**XPNPEP3 X-prolyl aminopeptidase (aminopeptidase P) 3, putative, Equus caballus**

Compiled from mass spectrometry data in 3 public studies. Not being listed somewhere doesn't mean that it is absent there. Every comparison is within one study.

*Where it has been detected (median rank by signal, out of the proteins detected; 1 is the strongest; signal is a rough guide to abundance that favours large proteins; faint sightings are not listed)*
  right ventricle | no. 1500 of 4600 (1 study)
  left ventricle | no. 1400 of 3600 (2 studies, 1200 to 1700)
  right atrium | no. 1500 of 3900 (2 studies, 1300 to 1700)
  left atrium | no. 1600 of 3100 (3 studies, 1300 to 1800)